Title: AT07710p (Dmel\CG7910) in Drosophila melanogaster

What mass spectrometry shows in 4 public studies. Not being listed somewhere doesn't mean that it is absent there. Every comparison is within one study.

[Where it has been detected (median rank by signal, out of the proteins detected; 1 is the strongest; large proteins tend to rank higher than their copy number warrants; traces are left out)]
whole body | no. 430 of 4300 (2 studies, 280 to 580)
female reproductive tract | no. 1100 of 1700 (1 study)
head | no. 3600 of 5300 (1 study)